## Candida albicans CYC1 (Cytochrome c) [P53698]

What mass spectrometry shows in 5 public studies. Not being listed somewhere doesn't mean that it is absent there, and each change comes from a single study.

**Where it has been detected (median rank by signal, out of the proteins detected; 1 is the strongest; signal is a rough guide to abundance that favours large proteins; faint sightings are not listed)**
cultured cells	#200 of 3600 (3 studies, 72 to 280)
bone marrow-derived macrophages (Mus musculus with Candida albicans)	#720 of 9300 (1 study)

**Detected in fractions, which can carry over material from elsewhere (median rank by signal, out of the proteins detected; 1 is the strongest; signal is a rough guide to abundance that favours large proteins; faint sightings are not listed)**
cultured cells, mitochondria	#130 of 2000 (1 study)

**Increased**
Spider medium vs YNB minimal medium — Candida albicans SC5314 cells — 1.7-fold (n=4)

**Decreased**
60 min copper stress vs before copper, wild type — Candida albicans cells — 2-fold (n=2)